**cdk8, Cyclin-dependent kinase 8 in Xenopus laevis**

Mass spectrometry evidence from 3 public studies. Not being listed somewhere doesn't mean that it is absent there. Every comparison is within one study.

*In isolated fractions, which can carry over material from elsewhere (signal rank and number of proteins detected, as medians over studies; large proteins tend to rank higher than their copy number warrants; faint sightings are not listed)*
egg extract, chromatin | rank 66 of 1200 (1 study)

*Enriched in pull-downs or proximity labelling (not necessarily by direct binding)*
SCAI-N antibody pull-down vs control IgG — antibody pull-downs from Xenopus laevis egg extract — 4.6-fold (n=4)
SCAI-C antibody pull-down vs control IgG — antibody pull-downs from Xenopus laevis egg extract — 14-fold (n=4)
DNA beads vs control — DNA-bead pull-downs from Xenopus laevis egg extract — 6.7-fold (n=4)